## Protein abundance in cultured Campylobacter jejuni strain 81116 cells [1-240 of 962]

Cultured cells of Campylobacter jejuni strain 81116, a microaerophilic gut bacterium and common cause of human food poisoning, were lysed by bead beating in a detergent buffer. The cleared lysate was briefly heated and filtered, then the proteins were digested with trypsin and identified by label-free shotgun mass spectrometry. The study maps which carbohydrate-converting enzymes these microbes express.

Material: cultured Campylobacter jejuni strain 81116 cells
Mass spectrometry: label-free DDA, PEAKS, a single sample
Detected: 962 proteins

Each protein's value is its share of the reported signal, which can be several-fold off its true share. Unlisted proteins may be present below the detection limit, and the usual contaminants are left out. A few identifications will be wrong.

{"symbol": "porA", "protein name": "Major outer membrane protein", "amount (ppm)": 160000}
{"symbol": "tuf", "protein name": "Elongation factor Tu", "amount (ppm)": 32000}
{"symbol": "sodB", "protein name": "Superoxide dismutase [Fe]", "amount (ppm)": 20000}
{"symbol": "glnA", "protein name": "Glutamine synthetase", "amount (ppm)": 18000}
{"symbol": "fumC", "protein name": "Fumarate hydratase class II", "amount (ppm)": 17000}
{"symbol": "fldA", "protein name": "Flavodoxin", "amount (ppm)": 17000}
{"symbol": "cjaA", "protein name": "Amino-acid transporter periplasmic solute-binding protein", "amount (ppm)": 16000}
{"symbol": "Cj0998c", "protein name": "Periplasmic protein", "amount (ppm)": 15000}
{"symbol": "groEL", "protein name": "Chaperonin GroEL", "amount (ppm)": 14000}
{"symbol": "ahpC", "protein name": "26 kDa antigen", "amount (ppm)": 13000}
{"symbol": "hydB", "protein name": "Ni/Fe-hydrogenase large subunit", "amount (ppm)": 13000}
{"symbol": "trxA", "protein name": "Thioredoxin", "amount (ppm)": 12000}
{"symbol": "cbf2", "protein name": "Putative peptidyl-prolyl cis-trans isomerase Cbf2", "amount (ppm)": 11000}
{"symbol": "sucD", "protein name": "Succinate--CoA ligase", "amount (ppm)": 11000}
{"symbol": "acnB", "protein name": "Aconitate hydratase B", "amount (ppm)": 11000}
{"symbol": "tig", "protein name": "Trigger factor", "amount (ppm)": 10000}
{"symbol": "dnaK", "protein name": "Chaperone protein DnaK", "amount (ppm)": 10000}
{"symbol": "cysM", "protein name": "Cysteine synthase B", "amount (ppm)": 9200}
{"symbol": "fusA", "protein name": "Elongation factor G", "amount (ppm)": 8800}
{"symbol": "atpD", "protein name": "ATP synthase subunit beta", "amount (ppm)": 8700}
{"symbol": "peb3", "protein name": "Major antigenic peptide PEB3", "amount (ppm)": 8700}
{"symbol": "dps", "protein name": "DNA protection during starvation protein", "amount (ppm)": 8600}
{"symbol": "pal", "protein name": "Peptidoglycan-associated lipoprotein", "amount (ppm)": 8200}
{"symbol": "tpx", "protein name": "Thiol peroxidase", "amount (ppm)": 7900}
{"symbol": "rrc", "protein name": "Non-haem iron protein", "amount (ppm)": 7900}
{"symbol": "icd", "protein name": "Isocitrate dehydrogenase", "amount (ppm)": 7700}
{"symbol": "gltB", "protein name": "Glutamate synthase", "amount (ppm)": 7000}
{"symbol": "flaA", "protein name": "Flagellin A", "amount (ppm)": 6900}
{"symbol": "peb1A", "protein name": "Major cell-binding factor", "amount (ppm)": 6700}
{"symbol": "hipO", "protein name": "Hippurate hydrolase", "amount (ppm)": 6600}
{"symbol": "sucC", "protein name": "Succinate--CoA ligase [ADP-forming] subunit beta", "amount (ppm)": 6500}
{"symbol": "iscS", "protein name": "cysteine desulfurase", "amount (ppm)": 6200}
{"symbol": "frdA", "protein name": "Fumarate reductase flavoprotein subunit", "amount (ppm)": 6000}
{"symbol": "cheV", "protein name": "Chemotaxis protein", "amount (ppm)": 5900}
{"symbol": "tkt", "protein name": "Transketolase", "amount (ppm)": 5900}
{"symbol": "aspA", "protein name": "Aspartate ammonia-lyase", "amount (ppm)": 5600}
{"symbol": "Cj0239c", "protein name": "Nitrogen fixation protein NifU", "amount (ppm)": 5500}
{"symbol": "rplA", "protein name": "Large ribosomal subunit protein uL1", "amount (ppm)": 5300}
{"symbol": "guaB", "protein name": "Inosine-5'-monophosphate dehydrogenase", "amount (ppm)": 5300}
{"symbol": "gltA", "protein name": "Citrate synthase", "amount (ppm)": 5200}
{"symbol": "cadF", "protein name": "Outer membrane fibronectin-binding protein", "amount (ppm)": 4700}
{"symbol": "cheA", "protein name": "histidine kinase", "amount (ppm)": 4600}
{"symbol": "Cj0358", "protein name": "cytochrome-c peroxidase", "amount (ppm)": 4400}
{"symbol": "Cj0069", "protein name": "DUF6815 domain-containing protein", "amount (ppm)": 4400}
{"symbol": "cheY", "protein name": "Chemotaxis protein CheY homolog", "amount (ppm)": 4300}
{"symbol": "hup", "protein name": "DNA-binding protein HU", "amount (ppm)": 4200}
{"symbol": "htpG", "protein name": "Chaperone protein HtpG", "amount (ppm)": 4100}
{"symbol": "ftn", "protein name": "Bacterial non-heme ferritin", "amount (ppm)": 4100}
{"symbol": "Cj0420", "protein name": "Periplasmic protein", "amount (ppm)": 3900}
{"symbol": "rplE", "protein name": "Large ribosomal subunit protein uL5", "amount (ppm)": 3900}
{"symbol": "Cj1287c", "protein name": "Malate oxidoreductase", "amount (ppm)": 3800}
{"symbol": "Cj1380", "protein name": "Periplasmic protein", "amount (ppm)": 3700}
{"symbol": "slyD", "protein name": "Peptidyl-prolyl cis-trans isomerase", "amount (ppm)": 3700}
{"symbol": "pyk", "protein name": "Pyruvate kinase", "amount (ppm)": 3600}
{"symbol": "atpA", "protein name": "ATP synthase subunit alpha", "amount (ppm)": 3600}
{"symbol": "glyA", "protein name": "Serine hydroxymethyltransferase", "amount (ppm)": 3300}
{"symbol": "rpoB", "protein name": "DNA-directed RNA polymerase subunit beta", "amount (ppm)": 3200}
{"symbol": "rpoC", "protein name": "DNA-directed RNA polymerase subunit beta'", "amount (ppm)": 3200}
{"symbol": "eno", "protein name": "Enolase", "amount (ppm)": 3100}
{"symbol": "tolB", "protein name": "Tol-Pal system protein TolB", "amount (ppm)": 3000}
{"symbol": "fba", "protein name": "Fructose-bisphosphate aldolase", "amount (ppm)": 3000}
{"symbol": "dapA", "protein name": "4-hydroxy-tetrahydrodipicolinate synthase", "amount (ppm)": 3000}
{"symbol": "rpsE", "protein name": "Small ribosomal subunit protein uS5", "amount (ppm)": 2900}
{"symbol": "Cj1420c", "protein name": "Methyltransferase", "amount (ppm)": 2900}
{"symbol": "htrA", "protein name": "Serine protease (Protease DO)", "amount (ppm)": 2800}
{"symbol": "Cj0950c", "protein name": "Lipoprotein", "amount (ppm)": 2800}
{"symbol": "Cj0406c", "protein name": "Lipoprotein", "amount (ppm)": 2700}
{"symbol": "Cj1476c", "protein name": "Pyruvate-flavodoxin oxidoreductase", "amount (ppm)": 2700}
{"symbol": "hisD", "protein name": "Histidinol dehydrogenase", "amount (ppm)": 2700}
{"symbol": "adk", "protein name": "Adenylate kinase", "amount (ppm)": 2700}
{"symbol": "Cj0268c", "protein name": "Transmembrane protein", "amount (ppm)": 2700}
{"symbol": "Cj0415", "protein name": "GMC oxidoreductase subunit", "amount (ppm)": 2700}
{"symbol": "ilvC", "protein name": "Ketol-acid reductoisomerase (NADP(+))", "amount (ppm)": 2600}
{"symbol": "rplI", "protein name": "Large ribosomal subunit protein bL9", "amount (ppm)": 2600}
{"symbol": "rpoA", "protein name": "DNA-directed RNA polymerase subunit alpha", "amount (ppm)": 2600}
{"symbol": "Cj0355c", "protein name": "Two-component regulator", "amount (ppm)": 2500}
{"symbol": "flgE2", "protein name": "Flagellar hook protein FlgE", "amount (ppm)": 2500}
{"symbol": "Cj0448c", "protein name": "MCP-type signal transduction protein", "amount (ppm)": 2500}
{"symbol": "ackA", "protein name": "Acetate kinase", "amount (ppm)": 2500}
{"symbol": "rpsS", "protein name": "Small ribosomal subunit protein uS19", "amount (ppm)": 2400}
{"symbol": "cetA", "protein name": "Bipartate energy taxis response protein cetA", "amount (ppm)": 2400}
{"symbol": "rpsG", "protein name": "Small ribosomal subunit protein uS7", "amount (ppm)": 2400}
{"symbol": "thiC", "protein name": "Phosphomethylpyrimidine synthase", "amount (ppm)": 2400}
{"symbol": "ccoO", "protein name": "Cb-type cytochrome C oxidase subunit II", "amount (ppm)": 2300}
{"symbol": "metE", "protein name": "5-methyltetrahydropteroyltriglutamate--homocysteine methyltransferase", "amount (ppm)": 2200}
{"symbol": "groES", "protein name": "Co-chaperonin GroES", "amount (ppm)": 2200}
{"symbol": "Cj1279c", "protein name": "Fibronectin domain-containing lipoprotein", "amount (ppm)": 2200}
{"symbol": "greA", "protein name": "Transcription elongation factor GreA", "amount (ppm)": 2200}
{"symbol": "efp", "protein name": "Elongation factor P", "amount (ppm)": 2100}
{"symbol": "Cj1564", "protein name": "Methyl-accepting chemotaxis signal transduction protein", "amount (ppm)": 2100}
{"symbol": "luxS", "protein name": "S-ribosylhomocysteine lyase", "amount (ppm)": 2100}
{"symbol": "tsf", "protein name": "Elongation factor Ts", "amount (ppm)": 2100}
{"symbol": "petA", "protein name": "Ubiquinol-cytochrome C reductase iron-sulfur subunit", "amount (ppm)": 2100}
{"symbol": "ilvE", "protein name": "Branched-chain-amino-acid aminotransferase", "amount (ppm)": 2100}
{"symbol": "Cj0414", "protein name": "Oxidoreductase subunit", "amount (ppm)": 2000}
{"symbol": "gltX2", "protein name": "Glutamate--tRNA ligase 2", "amount (ppm)": 2000}
{"symbol": "Cj1153", "protein name": "Periplasmic cytochrome C", "amount (ppm)": 1900}
{"symbol": "Cj1110c", "protein name": "MCP-type signal transduction protein", "amount (ppm)": 1900}
{"symbol": "napA", "protein name": "Periplasmic nitrate reductase", "amount (ppm)": 1900}
{"symbol": "rplB", "protein name": "Large ribosomal subunit protein uL2", "amount (ppm)": 1900}
{"symbol": "Cj0427", "protein name": "Uncharacterized protein", "amount (ppm)": 1900}
{"symbol": "gapA", "protein name": "Glyceraldehyde-3-phosphate dehydrogenase", "amount (ppm)": 1900}
{"symbol": "Cj0559", "protein name": "Pyridine nucleotide-disulphide oxidoreductase", "amount (ppm)": 1900}
{"symbol": "rpsH", "protein name": "Small ribosomal subunit protein uS8", "amount (ppm)": 1900}
{"symbol": "argG", "protein name": "Argininosuccinate synthase", "amount (ppm)": 1900}
{"symbol": "ndk", "protein name": "Nucleoside diphosphate kinase", "amount (ppm)": 1800}
{"symbol": "serA", "protein name": "D-3-phosphoglycerate dehydrogenase", "amount (ppm)": 1800}
{"symbol": "ftsH", "protein name": "ATP-dependent zinc metalloprotease FtsH", "amount (ppm)": 1800}
{"symbol": "aspB", "protein name": "Aspartate aminotransferase", "amount (ppm)": 1800}
{"symbol": "hydA", "protein name": "Ni/Fe-hydrogenase small chain", "amount (ppm)": 1800}
{"symbol": "tupA", "protein name": "Tungstate-binding protein TupA", "amount (ppm)": 1800}
{"symbol": "acpP", "protein name": "Acyl carrier protein", "amount (ppm)": 1700}
{"symbol": "flgD", "protein name": "Basal-body rod modification protein FlgD", "amount (ppm)": 1700}
{"symbol": "Cj1026c", "protein name": "Lipoprotein", "amount (ppm)": 1700}
{"symbol": "Cj0700", "protein name": "Chemotaxis protein", "amount (ppm)": 1700}
{"symbol": "pta", "protein name": "Phosphate acetyltransferase", "amount (ppm)": 1700}
{"symbol": "Cj0772c", "protein name": "NLPA family lipoprotein", "amount (ppm)": 1700}
{"symbol": "oorC", "protein name": "OORC subunit of 2-oxoglutarate:acceptor oxidoreductase", "amount (ppm)": 1700}
{"symbol": "dnaN", "protein name": "Beta sliding clamp", "amount (ppm)": 1700}
{"symbol": "rpmE", "protein name": "Large ribosomal subunit protein bL31", "amount (ppm)": 1600}
{"symbol": "Cj0248", "protein name": "HDOD domain-containing protein", "amount (ppm)": 1600}
{"symbol": "petC", "protein name": "Ubiquinol-cytochrome C reductase cytochrome C subunit", "amount (ppm)": 1600}
{"symbol": "Cj0034c", "protein name": "Periplasmic protein", "amount (ppm)": 1600}
{"symbol": "rplM", "protein name": "Large ribosomal subunit protein uL13", "amount (ppm)": 1600}
{"symbol": "hslU", "protein name": "ATP-dependent protease ATPase subunit HslU", "amount (ppm)": 1500}
{"symbol": "prs", "protein name": "Ribose-phosphate pyrophosphokinase", "amount (ppm)": 1500}
{"symbol": "Cj0404", "protein name": "Transmembrane protein", "amount (ppm)": 1500}
{"symbol": "ppa", "protein name": "Inorganic pyrophosphatase", "amount (ppm)": 1500}
{"symbol": "thiJ", "protein name": "4-methyl-5(Beta-hydroxyethyl)-thiazole monophosphate synthesis protein", "amount (ppm)": 1500}
{"symbol": "accB", "protein name": "Biotin carboxyl carrier protein of acetyl-CoA carboxylase", "amount (ppm)": 1500}
{"symbol": "rplL", "protein name": "Large ribosomal subunit protein bL12", "amount (ppm)": 1500}
{"symbol": "pckA", "protein name": "Phosphoenolpyruvate carboxykinase (ATP)", "amount (ppm)": 1500}
{"symbol": "Cj0172c", "protein name": "Saccharopine dehydrogenase", "amount (ppm)": 1500}
{"symbol": "rplD", "protein name": "Large ribosomal subunit protein uL4", "amount (ppm)": 1500}
{"symbol": "ansA", "protein name": "L-asparagine amidohydrolase", "amount (ppm)": 1500}
{"symbol": "metK", "protein name": "Methionine adenosyltransferase", "amount (ppm)": 1500}
{"symbol": "Cj0706", "protein name": "C4-type zinc ribbon domain-containing protein", "amount (ppm)": 1500}
{"symbol": "cheW", "protein name": "Chemotaxis protein", "amount (ppm)": 1400}
{"symbol": "aroQ", "protein name": "3-dehydroquinate dehydratase", "amount (ppm)": 1400}
{"symbol": "hisJ", "protein name": "Probable histidine-binding protein", "amount (ppm)": 1400}
{"symbol": "rplC", "protein name": "Large ribosomal subunit protein uL3", "amount (ppm)": 1400}
{"symbol": "atpC", "protein name": "ATP synthase epsilon chain", "amount (ppm)": 1400}
{"symbol": "fabF", "protein name": "3-oxoacyl-[acyl-carrier-protein] synthase 2", "amount (ppm)": 1300}
{"symbol": "secA", "protein name": "Protein translocase subunit SecA", "amount (ppm)": 1300}
{"symbol": "Cj1506c", "protein name": "MCP-type signal transduction protein", "amount (ppm)": 1300}
{"symbol": "fabZ", "protein name": "3-hydroxyacyl-[acyl-carrier-protein] dehydratase FabZ", "amount (ppm)": 1300}
{"symbol": "Cj0262c", "protein name": "Methyl-accepting chemotaxis signal transduction protein", "amount (ppm)": 1300}
{"symbol": "typA", "protein name": "Large ribosomal subunit assembly factor BipA", "amount (ppm)": 1300}
{"symbol": "rpsB", "protein name": "Small ribosomal subunit protein uS2", "amount (ppm)": 1300}
{"symbol": "pglE", "protein name": "UDP-N-acetylbacillosamine transaminase", "amount (ppm)": 1200}
{"symbol": "rplF", "protein name": "Large ribosomal subunit protein uL6", "amount (ppm)": 1200}
{"symbol": "hisG", "protein name": "ATP phosphoribosyltransferase", "amount (ppm)": 1200}
{"symbol": "Cj0019c", "protein name": "MCP-domain signal transduction protein", "amount (ppm)": 1200}
{"symbol": "pseB", "protein name": "UDP-N-acetylglucosamine 4,6-dehydratase (inverting)", "amount (ppm)": 1200}
{"symbol": "ileS", "protein name": "Isoleucine--tRNA ligase", "amount (ppm)": 1200}
{"symbol": "Cj0449c", "protein name": "DUF465 domain-containing protein", "amount (ppm)": 1200}
{"symbol": "clpB", "protein name": "Chaperone protein ClpB", "amount (ppm)": 1200}
{"symbol": "pycB", "protein name": "Pyruvate carboxylase B subunit", "amount (ppm)": 1100}
{"symbol": "rplJ", "protein name": "Large ribosomal subunit protein uL10", "amount (ppm)": 1100}
{"symbol": "Cj1456c", "protein name": "Periplasmic protein", "amount (ppm)": 1100}
{"symbol": "Cj0898", "protein name": "Histidine triad (HIT) family protein", "amount (ppm)": 1100}
{"symbol": "panB", "protein name": "3-methyl-2-oxobutanoate hydroxymethyltransferase", "amount (ppm)": 1100}
{"symbol": "Cj0371", "protein name": "UPF0323 lipoprotein Cj0371", "amount (ppm)": 1100}
{"symbol": "Cj1207c", "protein name": "Lipoprotein thiredoxin", "amount (ppm)": 1000}
{"symbol": "frdB", "protein name": "Fumarate reductase iron-sulfur subunit", "amount (ppm)": 1000}
{"symbol": "serS", "protein name": "Serine--tRNA ligase", "amount (ppm)": 1000}
{"symbol": "murE", "protein name": "UDP-N-acetylmuramoyl-L-alanyl-D-glutamate--2,6-diaminopimelate ligase", "amount (ppm)": 1000}
{"symbol": "rplR", "protein name": "Large ribosomal subunit protein uL18", "amount (ppm)": 1000}
{"symbol": "gne", "protein name": "UDP-glucose 4-epimerase", "amount (ppm)": 1000}
{"symbol": "metC'", "protein name": "Cystathionine beta-lyase", "amount (ppm)": 1000}
{"symbol": "Cj0264c", "protein name": "trimethylamine-N-oxide reductase", "amount (ppm)": 990}
{"symbol": "Cj1013c", "protein name": "Cytochrome C biogenesis protein", "amount (ppm)": 990}
{"symbol": "rp10", "protein name": "Large ribosomal subunit protein uL15", "amount (ppm)": 980}
{"symbol": "panD", "protein name": "Aspartate 1-decarboxylase", "amount (ppm)": 950}
{"symbol": "pnp", "protein name": "Polyribonucleotide nucleotidyltransferase", "amount (ppm)": 940}
{"symbol": "glyS", "protein name": "Glycine--tRNA ligase beta subunit", "amount (ppm)": 940}
{"symbol": "trxB", "protein name": "Thioredoxin reductase", "amount (ppm)": 920}
{"symbol": "rplX", "protein name": "Large ribosomal subunit protein uL24", "amount (ppm)": 920}
{"symbol": "cmeA", "protein name": "Periplasmic fusion protein CmeA (Multidrug efflux system CmeABC)", "amount (ppm)": 920}
{"symbol": "fdhD", "protein name": "Sulfur carrier protein FdhD", "amount (ppm)": 910}
{"symbol": "Cj1394", "protein name": "Fumarate lyase", "amount (ppm)": 900}
{"symbol": "hemB", "protein name": "Delta-aminolevulinic acid dehydratase", "amount (ppm)": 900}
{"symbol": "fabI", "protein name": "Enoyl-[acyl-carrier-protein] reductase", "amount (ppm)": 880}
{"symbol": "Cj0983", "protein name": "Uncharacterized lipoprotein Cj0983", "amount (ppm)": 880}
{"symbol": "putA", "protein name": "L-glutamate gamma-semialdehyde dehydrogenase", "amount (ppm)": 880}
{"symbol": "Cj0715", "protein name": "5-hydroxyisourate hydrolase", "amount (ppm)": 870}
{"symbol": "aspS", "protein name": "Aspartate--tRNA(Asp/Asn) ligase", "amount (ppm)": 860}
{"symbol": "Cj0511", "protein name": "Secreted protease", "amount (ppm)": 860}
{"symbol": "carB", "protein name": "Carbamoyl phosphate synthase large chain", "amount (ppm)": 850}
{"symbol": "rpsA", "protein name": "30S ribosomal protein S1", "amount (ppm)": 850}
{"symbol": "gyrA", "protein name": "DNA gyrase subunit A", "amount (ppm)": 850}
{"symbol": "cetB", "protein name": "Bipartate energy taxis response protein cetB", "amount (ppm)": 850}
{"symbol": "rpsC", "protein name": "Small ribosomal subunit protein uS3", "amount (ppm)": 850}
{"symbol": "glmM", "protein name": "Phosphoglucosamine mutase", "amount (ppm)": 840}
{"symbol": "Cj0091", "protein name": "Penicillin-binding protein activator LpoB", "amount (ppm)": 830}
{"symbol": "rplY", "protein name": "Large ribosomal subunit protein bL25", "amount (ppm)": 830}
{"symbol": "guaA", "protein name": "GMP synthase [glutamine-hydrolyzing]", "amount (ppm)": 820}
{"symbol": "Cj0681", "protein name": "ABC transporter", "amount (ppm)": 820}
{"symbol": "rpsI", "protein name": "Small ribosomal subunit protein uS9", "amount (ppm)": 820}
{"symbol": "ccoP", "protein name": "Cytochrome c oxidase subunit III", "amount (ppm)": 820}
{"symbol": "Cj0807", "protein name": "Oxidoreductase", "amount (ppm)": 800}
{"symbol": "hslV", "protein name": "ATP-dependent protease subunit HslV", "amount (ppm)": 780}
{"symbol": "gpmI", "protein name": "2,3-bisphosphoglycerate-independent phosphoglycerate mutase", "amount (ppm)": 770}
{"symbol": "livK", "protein name": "Branched-chain amino-acid ABC transport system periplasmic binding protein", "amount (ppm)": 770}
{"symbol": "Cj1219c", "protein name": "Periplasmic protein", "amount (ppm)": 770}
{"symbol": "gyrB", "protein name": "DNA gyrase subunit B", "amount (ppm)": 760}
{"symbol": "prfB", "protein name": "Peptide chain release factor 2", "amount (ppm)": 760}
{"symbol": "pycA", "protein name": "Biotin carboxylase", "amount (ppm)": 750}
{"symbol": "flaB", "protein name": "Flagellin B", "amount (ppm)": 740}
{"symbol": "Cj1407c", "protein name": "Phospho-sugar mutase", "amount (ppm)": 740}
{"symbol": "mqo", "protein name": "Probable malate:quinone oxidoreductase", "amount (ppm)": 730}
{"symbol": "Cj1495c", "protein name": "DUF507 family protein", "amount (ppm)": 730}
{"symbol": "ribB", "protein name": "3,4-dihydroxy-2-butanone 4-phosphate synthase", "amount (ppm)": 730}
{"symbol": "Cj0725c", "protein name": "Molybdopterin adenylyltransferase", "amount (ppm)": 720}
{"symbol": "Cj0364", "protein name": "Chain-length determining protein", "amount (ppm)": 710}
{"symbol": "Cj1106", "protein name": "Periplasmic thioredoxin", "amount (ppm)": 710}
{"symbol": "flgE", "protein name": "Flagellar hook protein", "amount (ppm)": 710}
{"symbol": "argF", "protein name": "Ornithine carbamoyltransferase, anabolic", "amount (ppm)": 700}
{"symbol": "omp50", "protein name": "50 kDa outer membrane protein", "amount (ppm)": 700}
{"symbol": "rplP", "protein name": "Large ribosomal subunit protein uL16", "amount (ppm)": 700}
{"symbol": "proS", "protein name": "Proline--tRNA ligase", "amount (ppm)": 700}
{"symbol": "asd", "protein name": "Aspartate-semialdehyde dehydrogenase", "amount (ppm)": 690}
{"symbol": "Cj0694", "protein name": "Periplasmic protein", "amount (ppm)": 680}
{"symbol": "alaS", "protein name": "Alanine--tRNA ligase", "amount (ppm)": 680}
{"symbol": "pheT", "protein name": "Phenylalanine--tRNA ligase beta subunit", "amount (ppm)": 680}
{"symbol": "hemL", "protein name": "Glutamate-1-semialdehyde 2,1-aminomutase", "amount (ppm)": 680}
{"symbol": "Cj0771c", "protein name": "NLPA family lipoprotein", "amount (ppm)": 670}
{"symbol": "ychF", "protein name": "Ribosome-binding ATPase YchF", "amount (ppm)": 670}
{"symbol": "Cj0143c", "protein name": "Periplasmic solute binding protein for ABC transport system", "amount (ppm)": 660}
{"symbol": "pgk", "protein name": "Phosphoglycerate kinase", "amount (ppm)": 660}
{"symbol": "pyrD", "protein name": "Dihydroorotate dehydrogenase (quinone)", "amount (ppm)": 660}
{"symbol": "serC", "protein name": "Phosphoserine aminotransferase", "amount (ppm)": 650}
{"symbol": "gatB", "protein name": "Aspartyl/glutamyl-tRNA(Asn/Gln) amidotransferase subunit B", "amount (ppm)": 640}
{"symbol": "glmS", "protein name": "Glutamine--fructose-6-phosphate aminotransferase [isomerizing]", "amount (ppm)": 630}
{"symbol": "rpoZ", "protein name": "DNA-directed RNA polymerase subunit omega", "amount (ppm)": 630}
{"symbol": "recA", "protein name": "Protein RecA", "amount (ppm)": 630}
{"symbol": "rho", "protein name": "Transcription termination factor Rho", "amount (ppm)": 630}
{"symbol": "ppi", "protein name": "Peptidyl-prolyl cis-trans isomerase", "amount (ppm)": 630}
{"symbol": "acsA", "protein name": "Acetyl-coenzyme A synthetase", "amount (ppm)": 630}
{"symbol": "Cj0129c", "protein name": "Outer membrane protein assembly factor BamA", "amount (ppm)": 620}

The major outer membrane porin PorA far exceeds every other protein, followed by elongation factor Tu and a cluster of oxidative stress defences (SodB, AhpC, thiol peroxidase, Dps, rubrerythrin). Citric acid cycle and fumarate respiration enzymes such as fumarase, aconitase, succinyl-CoA ligase and fumarate reductase are also prominent, consistent with this organism's reliance on amino acids and organic acids rather than sugars. Because the extract was a centrifuged, heated and filtered supernatant, insoluble membrane proteins may be under-represented.